== Felis catus LIPA, Lipase A, lysosomal acid type [A0ABI7WC50] ==

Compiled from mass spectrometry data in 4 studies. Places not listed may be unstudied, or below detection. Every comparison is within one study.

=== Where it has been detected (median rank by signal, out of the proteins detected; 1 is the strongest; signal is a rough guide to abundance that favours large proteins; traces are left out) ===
urine — no. 8 of 200 (1 study)
renal medulla — no. 560 of 2400 (1 study)
renal cortex — no. 630 of 2600 (1 study)
oocytes — no. 2000 of 3200 (1 study)

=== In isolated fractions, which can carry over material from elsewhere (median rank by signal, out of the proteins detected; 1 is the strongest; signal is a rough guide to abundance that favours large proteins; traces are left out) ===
kidney, amyloid fibril extract — no. 92 of 390 (1 study)